Felis catus N-acetylneuraminate synthase (NANS)

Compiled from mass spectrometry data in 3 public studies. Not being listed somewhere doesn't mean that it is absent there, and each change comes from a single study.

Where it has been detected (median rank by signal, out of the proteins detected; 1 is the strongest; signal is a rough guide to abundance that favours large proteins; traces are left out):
  brain | rank 260 of 1300 (1 study)
  oocytes | rank 530 of 3200 (1 study)
  blood serum | rank 930 of 1600 (1 study)